== Homo sapiens TEKT2, Tektin-2 [Q9UIF3] ==

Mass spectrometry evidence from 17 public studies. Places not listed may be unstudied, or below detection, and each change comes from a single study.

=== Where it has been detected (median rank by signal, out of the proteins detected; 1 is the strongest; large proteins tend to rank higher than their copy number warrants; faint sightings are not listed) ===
bronchial epithelial cells — no. 180 of 3700 (1 study)
sperm — no. 170 of 2600 (9 studies, middle half 110 to 270)
small airway — no. 410 of 2600 (1 study)
lung airway cells — no. 440 of 1500 (1 study)
bronchoalveolar lavage fluid — no. 930 of 4600 (1 study)
honeycomb cyst airway — no. 870 of 3500 (1 study)
nasal epithelium ALI culture — no. 980 of 4300 (1 study)
nasal epithelium ALI culture (Homo sapiens with Severe acute respiratory syndrome coronavirus 2) — no. 990 of 4300 (1 study)
semen — no. 660 of 1800 (1 study)
air-liquid interface bronchial epithelial cultures (Homo sapiens with Rhinovirus C) — no. 1100 of 1900 (1 study)

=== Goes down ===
STIL vs FOXJ1-negative epithelium — laser-microdissected epithelial cells from human fallopian tube lesions and high-grade serous carcinoma — 2.7x (n=8)
large cell carcinoma vs adenocarcinoma — early-stage non-small cell lung cancer tumours — 1.7x (n=22)

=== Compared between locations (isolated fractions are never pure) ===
FOXJ1-positive vs FOXJ1-negative epithelium — laser-microdissected epithelial cells from human fallopian tube lesions and high-grade serous carcinoma — 3.4x higher (n=25)